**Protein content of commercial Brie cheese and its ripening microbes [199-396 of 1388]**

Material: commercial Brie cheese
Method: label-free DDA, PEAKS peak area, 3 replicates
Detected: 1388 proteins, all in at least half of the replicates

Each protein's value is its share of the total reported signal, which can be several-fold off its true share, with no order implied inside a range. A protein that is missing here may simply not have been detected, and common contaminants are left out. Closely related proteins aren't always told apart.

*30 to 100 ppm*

| gene | protein | organism |
| --- | --- | --- |
| A0A3Q1LFA6 | Ig-like domain-containing protein | Bos taurus |
| A0A3Q1LJT1 | Ig-like domain-containing protein | Bos taurus |
| A0A3Q1LSF0 | Ig-like domain-containing protein | Bos taurus |
| A0A3Q1M9Y7 | Peptidyl-prolyl cis-trans isomerase | Bos taurus |
| ACSL1 | Acyl-CoA synthetase long chain family member 1 | Bos taurus |
| amiA3 | Oligopeptide ABC uptake transporter substrate-binding protein | Streptococcus thermophilus |
| BN980_GECA01s09107g | ATP synthase subunit alpha | Geotrichum candidum |
| BN980_GECA01s10768g | Transaldolase | Geotrichum candidum |
| C4BPA | C4b-binding protein alpha chain | Bos taurus |
| C7 | Complement component C7 | Bos taurus |
| CD5L | CD5 molecule like | Bos taurus |
| CHI3L1 | Chitinase-3-like protein 1 | Bos taurus |
| CST3 | Cystatin-C | Bos taurus |
| DEHA2A07414g | 5-methyltetrahydropteroyltriglutamate--homocysteine S-methyltransferase | Debaryomyces hansenii |
| DEHA2D13398g | ATP synthase subunit alpha | Debaryomyces hansenii |
| DNAJC3 | DnaJ homolog subfamily C member 3 | Bos taurus |
| DV451_002952 | Phosphoenolpyruvate carboxykinase (ATP) | Geotrichum candidum |
| DV451_004045 | Formate dehydrogenase | Geotrichum candidum |
| DV451_005131 | S-adenosylmethionine synthase | Geotrichum candidum |
| FGA | Fibrinogen alpha chain | Bos taurus |
| FN1 | Fibronectin | Bos taurus |
| fusA | Elongation factor G | Streptococcus thermophilus |
| G3MZE0 | Ig-like domain-containing protein | Bos taurus |
| GANAB | Glucosidase II alpha subunit | Bos taurus |
| GAPDH | Glyceraldehyde-3-phosphate dehydrogenase | Bos taurus |
| gapN | NADP-dependent glyceraldehyde-3-phosphate dehydrogenase | Streptococcus thermophilus |
| IDH1 | Isocitrate dehydrogenase [NADP] cytoplasmic | Bos taurus |
| LCN2 | Lipocalin 2 | Bos taurus |
| LIPG | Lipase G endothelial type | Bos taurus |
| LOC104975830 | Uncharacterized protein | Bos taurus |
| LOC613401 | Peptidyl-prolyl cis-trans isomerase | Bos taurus |
| metE | 5-methyltetrahydropteroyltriglutamate--homocysteine methyltransferase | Streptococcus thermophilus |
| PCAMFM013_S001g000192 | Glycosidase | Penicillium camemberti |
| PCAMFM013_S001g000357 | Aldehyde/histidinol dehydrogenase | Penicillium camemberti |
| PCAMFM013_S001g000594 | Serine hydroxymethyltransferase | Penicillium camemberti |
| PCAMFM013_S001g000688 | 40S ribosomal protein S7 | Penicillium camemberti |
| PCAMFM013_S001g000894 | 40S ribosomal protein S12 | Penicillium camemberti |
| PCAMFM013_S001g000912 | Ribosomal protein S19e | Penicillium camemberti |
| PCAMFM013_S001g000929 | Str. FM013 | Penicillium camemberti |
| PCAMFM013_S002g000031 | fumarate hydratase | Penicillium camemberti |
| PCAMFM013_S002g000251 | Tubulin alpha chain | Penicillium camemberti |
| PCAMFM013_S002g000271 | FERM/acyl-CoA-binding protein 3-helical bundle | Penicillium camemberti |
| PCAMFM013_S002g000367 | Ribosomal protein S11 | Penicillium camemberti |
| PCAMFM013_S002g000392 | Ribosomal protein S17e | Penicillium camemberti |
| PCAMFM013_S002g000434 | Heat shock protein Hsp70 | Penicillium camemberti |
| PCAMFM013_S002g000495 | 2-nitropropane dioxygenase NPD | Penicillium camemberti |
| PCAMFM013_S002g000611 | Cofilin | Penicillium camemberti |
| PCAMFM013_S002g001029 | Amidohydrolase 2 | Penicillium camemberti |
| PCAMFM013_S003g000094 | chitinase | Penicillium camemberti |
| PCAMFM013_S003g000096 | Proteasome subunit alpha type | Penicillium camemberti |
| PCAMFM013_S003g000116 | Arginase | Penicillium camemberti |
| PCAMFM013_S003g000184 | Alpha-amylase | Penicillium camemberti |
| PCAMFM013_S003g000411 | D-xylose reductase | Penicillium camemberti |
| PCAMFM013_S003g000806 | Isochorismatase-like | Penicillium camemberti |
| PCAMFM013_S004g000006 | Histone H2B | Penicillium camemberti |
| PCAMFM013_S004g000007 | Histone H2A | Penicillium camemberti |
| PCAMFM013_S004g000037 | Ribosomal protein L18e/L15 | Penicillium camemberti |
| PCAMFM013_S004g000197 | ATP-dependent RNA helicase eIF4A | Penicillium camemberti |
| PCAMFM013_S004g000492 | Isocitrate dehydrogenase | Penicillium camemberti |
| PCAMFM013_S004g000580 | Ribosomal protein S4 | Penicillium camemberti |
| PCAMFM013_S004g000610 | chitinase | Penicillium camemberti |
| PCAMFM013_S004g000763 | Peptidase M24 structural domain | Penicillium camemberti |
| PCAMFM013_S004g000769 | ATPase AAA+ type core | Penicillium camemberti |
| PCAMFM013_S005g000238 | Isocitrate lyase | Penicillium camemberti |
| PCAMFM013_S005g000330 | Str. FM013 | Penicillium camemberti |
| PCAMFM013_S005g000470 | Histidine triad (HIT) protein | Penicillium camemberti |
| PCAMFM013_S006g000215 | Chitin-binding domain 3 | Penicillium camemberti |
| PCAMFM013_S006g000248 | MmgE/PrpD | Penicillium camemberti |
| PCAMFM013_S007g000041 | Cys/Met metabolism pyridoxal phosphate-dependent enzyme | Penicillium camemberti |
| PCAMFM013_S007g000420 | Ketol-acid reductoisomerase mitochondrial | Penicillium camemberti |
| PCAMFM013_S008g000072 | Transketolase | Penicillium camemberti |
| PCAMFM013_S008g000125 | Glucose-repressible protein Grg1 | Penicillium camemberti |
| PCAMFM013_S008g000266 | Ribosomal protein L18/L5 | Penicillium camemberti |
| PCAMFM013_S008g000317 | Ribosomal protein | Penicillium camemberti |
| PCAMFM013_S009g000134 | Fumarylacetoacetase | Penicillium camemberti |
| PCAMFM013_S009g000185 | S-(hydroxymethyl)glutathione dehydrogenase | Penicillium camemberti |
| PCAMFM013_S009g000279 | 60S acidic ribosomal protein P0 | Penicillium camemberti |
| PCAMFM013_S010g000052 | Pleckstrin homology | Penicillium camemberti |
| PCAMFM013_S010g000057 | fructose-bisphosphatase | Penicillium camemberti |
| PCAMFM013_S010g000313 | Ribosomal protein L13e | Penicillium camemberti |
| PCAMFM013_S010g000321 | Succinate--CoA ligase | Penicillium camemberti |
| PCAMFM013_S010g000383 | peptidylprolyl isomerase | Penicillium camemberti |
| PCAMFM013_S011g000070 | 2-oxoglutarate dehydrogenase mitochondrial | Penicillium camemberti |
| PCAMFM013_S011g000080 | HAD-superfamily hydrolase subfamily IIA | Penicillium camemberti |
| PCAMFM013_S011g000081 | D-xylose reductase | Penicillium camemberti |
| PCAMFM013_S013g000030 | Glutathione reductase | Penicillium camemberti |
| PCAMFM013_S013g000115 | Superoxide dismutase | Penicillium camemberti |
| PCAMFM013_S013g000140 | Peptidyl-prolyl cis-trans isomerase | Penicillium camemberti |
| PCAMFM013_S013g000147 | Ribosomal protein L22/L17 | Penicillium camemberti |
| PCAMFM013_S014g000063 | Serine hydroxymethyltransferase | Penicillium camemberti |
| PCAMFM013_S014g000074 | Ribosomal protein L19 | Penicillium camemberti |
| PCAMFM013_S014g000255 | Ribosomal protein L11 | Penicillium camemberti |
| PCAMFM013_S015g000155 | Ribosomal protein L7Ae/L30e/S12e/Gadd45 | Penicillium camemberti |
| PCAMFM013_S015g000238 | Ribosomal protein L2 | Penicillium camemberti |
| PCAMFM013_S018g000172 | chitinase | Penicillium camemberti |
| PCAMFM013_S018g000200 | alcohol dehydrogenase | Penicillium camemberti |
| PCAMFM013_S018g000230 | Succinate--CoA ligase | Penicillium camemberti |
| PCAMFM013_S019g000062 | Phosphatidylglycerol/phosphatidylinositol transfer protein | Penicillium camemberti |
| PCAMFM013_S019g000209 | Blue (Type 1) copper domain | Penicillium camemberti |
| PCAMFM013_S020g000127 | Ribosomal protein L18ae/LX | Penicillium camemberti |
| PCAMFM013_S021g000005 | glutamine--fructose-6-phosphate transaminase (isomerizing) | Penicillium camemberti |
| PCAMFM013_S021g000063 | 14-3-3 protein | Penicillium camemberti |
| PCAMFM013_S021g000117 | 60S ribosomal protein L27 | Penicillium camemberti |
| PCAMFM013_S022g000133 | Ribosomal protein S5 | Penicillium camemberti |
| PCAMFM013_S024g000015 | Str. FM013 | Penicillium camemberti |
| PCAMFM013_S026g000038 | Pyruvate/Phosphoenolpyruvate kinase catalytic core | Penicillium camemberti |
| PCAMFM013_S027g000016 | ATPase F0 complex subunit F mitrochondia fungi | Penicillium camemberti |
| PCAMFM013_S028g000117 | Neutral protease 2 | Penicillium camemberti |
| PCAMFM013_S029g000052 | Glycoside hydrolase family 31 | Penicillium camemberti |
| PCAMFM013_S029g000090 | pyridoxal 5'-phosphate synthase (glutamine hydrolyzing) | Penicillium camemberti |
| PCAMFM013_S034g000059 | Str. FM013 | Penicillium camemberti |
| PCAMFM013_S035g000030 | Succinate dehydrogenase [ubiquinone] iron-sulfur subunit mitochondrial | Penicillium camemberti |
| PCAMFM013_S035g000034 | Amidase | Penicillium camemberti |
| PCAMFM013_S038g000044 | Ribosomal protein S8 | Penicillium camemberti |
| PCAMFM013_S038g000089 | acetyl-CoA C-acyltransferase | Penicillium camemberti |
| PCAMFM013_S039g000056 | alanine transaminase | Penicillium camemberti |
| PCAMFM013_S041g000065 | Eukaryotic translation initiation factor 5A | Penicillium camemberti |
| PCAMFM013_S044g000060 | Large ribosomal subunit protein eL28 | Penicillium camemberti |
| PCAMFM013_S055g000016 | Ribosomal protein L4/L1e | Penicillium camemberti |
| PCAMFM013_S3Jg000069 | Peptidoglycan-binding lysin domain | Penicillium camemberti |
| PLIN2 | Perilipin-2 | Bos taurus |
| PTGDS | Prostaglandin D2 synthase | Bos taurus |
| PYK1 | Pyruvate kinase | Kluyveromyces lactis |
| rplB | Large ribosomal subunit protein uL2 | Streptococcus thermophilus |
| rplE | Large ribosomal subunit protein uL5 | Streptococcus thermophilus |
| rpsG | Small ribosomal subunit protein uS7 | Streptococcus thermophilus |
| SELENOF | Selenoprotein F | Bos taurus |
| stu0297 | Lipoprotein | Streptococcus thermophilus |
| tpiA | Triosephosphate isomerase | Streptococcus thermophilus |
| UBA52 | Ubiquitin-ribosomal protein eL40 fusion protein | Bos taurus |

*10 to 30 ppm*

| gene | protein name | matched species |
| --- | --- | --- |
| A0A3Q1MIN7 | Ig-like domain-containing protein | Bos taurus |
| A0A3Q1MU51 | Ig-like domain-containing protein | Bos taurus |
| A2M | Alpha-2-macroglobulin | Bos taurus |
| APOH | Beta-2-glycoprotein 1 | Bos taurus |
| ATP5F1A | ATP synthase F(1) complex subunit alpha, mitochondrial | Bos taurus |
| CDH1 | Cadherin-1 | Bos taurus |
| cysM1 | Cysteine synthase | Streptococcus thermophilus |
| DEHA2E07458g | Succinate dehydrogenase [ubiquinone] flavoprotein subunit mitochondrial | Debaryomyces hansenii |
| GRN | Granulin | Bos taurus |
| ilvC | Ketol-acid reductoisomerase (NADP(+)) | Streptococcus thermophilus |
| LOC107131209 | Complement component 4A | Bos taurus |
| MAT2A | S-adenosylmethionine synthase | Bos taurus |
| metK | S-adenosylmethionine synthase | Lactiplantibacillus plantarum |
| NT5E | 5'-nucleotidase | Bos taurus |
| ORM1 | Alpha-1-acid glycoprotein | Bos taurus |
| PCAMFM013_S001g000229 | Ribosomal protein L14b/L23e | Penicillium camemberti |
| PCAMFM013_S001g000742 | Str. FM013 | Penicillium camemberti |
| PCAMFM013_S002g000008 | ATP-dependent RNA helicase SUB2 | Penicillium camemberti |
| PCAMFM013_S002g000105 | Thioredoxin-like fold | Penicillium camemberti |
| PCAMFM013_S002g000321 | Ribosomal protein S5 domain 2-type fold subgroup | Penicillium camemberti |
| PCAMFM013_S002g000412 | Ribosomal protein S19/S15 | Penicillium camemberti |
| PCAMFM013_S002g000470 | Glucose-6-phosphate isomerase | Penicillium camemberti |
| PCAMFM013_S002g000719 | Str. FM013 | Penicillium camemberti |
| PCAMFM013_S002g000757 | Glutamate dehydrogenase | Penicillium camemberti |
| PCAMFM013_S002g000920 | Nucleosome assembly protein (NAP) | Penicillium camemberti |
| PCAMFM013_S002g000931 | Ribosomal protein L23/L25 N-terminal | Penicillium camemberti |
| PCAMFM013_S003g000693 | Ribosomal protein L6 | Penicillium camemberti |
| PCAMFM013_S004g000152 | Inorganic pyrophosphatase | Penicillium camemberti |
| PCAMFM013_S004g000352 | Acetamidase/Formamidase | Penicillium camemberti |
| PCAMFM013_S004g000547 | 40S ribosomal protein S27 | Penicillium camemberti |
| PCAMFM013_S004g000579 | Ribosomal protein L21e | Penicillium camemberti |
| PCAMFM013_S005g000432 | GTP-binding nuclear protein | Penicillium camemberti |
| PCAMFM013_S006g000017 | Phytanoyl-CoA dioxygenase | Penicillium camemberti |
| PCAMFM013_S006g000136 | Translation elongation/initiation factor/Ribosomal beta-barrel | Penicillium camemberti |
| PCAMFM013_S006g000258 | Nascent polypeptide-associated complex subunit alpha | Penicillium camemberti |
| PCAMFM013_S007g000475 | 1 3-beta-glucanosyltransferase | Penicillium camemberti |
| PCAMFM013_S008g000001 | ATPase P-type K/Mg/Cd/Cu/Zn/Na/Ca/Na/H-transporter | Penicillium camemberti |
| PCAMFM013_S008g000117 | Ribosomal protein L6E | Penicillium camemberti |
| PCAMFM013_S008g000283 | isocitrate dehydrogenase (NAD(+)) | Penicillium camemberti |
| PCAMFM013_S009g000113 | Multifunctional fusion protein | Penicillium camemberti |
| PCAMFM013_S010g000154 | Acetyl-coenzyme A synthetase | Penicillium camemberti |
| PCAMFM013_S011g000029 | Str. FM013 | Penicillium camemberti |
| PCAMFM013_S011g000300 | Arabinan endo-1 5-alpha-L-arabinosidase | Penicillium camemberti |
| PCAMFM013_S012g000341 | ATP synthase subunit 4 | Penicillium camemberti |
| PCAMFM013_S014g000003 | Ribosomal protein L18e/L15 | Penicillium camemberti |
| PCAMFM013_S018g000245 | ATPase AAA+ type core | Penicillium camemberti |
| PCAMFM013_S019g000152 | 40S ribosomal protein S25 | Penicillium camemberti |
| PCAMFM013_S021g000016 | Proteasome subunit alpha/beta | Penicillium camemberti |
| PCAMFM013_S021g000057 | Extracellular membrane protein CFEM domain | Penicillium camemberti |
| PCAMFM013_S025g000062 | Glycoside hydrolase family 32 | Penicillium camemberti |
| PCAMFM013_S025g000072 | Proteasome subunit alpha type | Penicillium camemberti |
| PCAMFM013_S026g000169 | 3-hydroxyisobutyrate dehydrogenase | Penicillium camemberti |
| PCAMFM013_S027g000113 | acetyl-CoA C-acetyltransferase | Penicillium camemberti |
| PCAMFM013_S030g000009 | 40S ribosomal protein S6 | Penicillium camemberti |
| PCAMFM013_S037g000022 | Protein disulfide-isomerase | Penicillium camemberti |
| PCAMFM013_S042g000008 | 40S ribosomal protein S24 | Penicillium camemberti |
| PCAMFM013_S042g000036 | Endoribonuclease L-PSP | Penicillium camemberti |
| PCAMFM013_S044g000048 | Purine nucleoside phosphorylase | Penicillium camemberti |
| PCAMFM013_S054g000007 | Ribosomal protein S17 | Penicillium camemberti |
| rplM | Large ribosomal subunit protein uL13 | Streptococcus thermophilus |
| rplS | Large ribosomal subunit protein bL19 | Streptococcus thermophilus |
| rplV | Large ribosomal subunit protein uL22 | Streptococcus thermophilus |
| RPS0 | Small ribosomal subunit protein uS2 | Geotrichum candidum |
| rpsA | 30S ribosomal protein S1 | Streptococcus thermophilus |
| SAA3 | Serum amyloid A protein | Bos taurus |
| SAM2 | S-adenosylmethionine synthase | Kluyveromyces marxianus |
| SERPINC1 | Antithrombin-III | Bos taurus |
| VAT1 | Vesicle amine transport 1 | Bos taurus |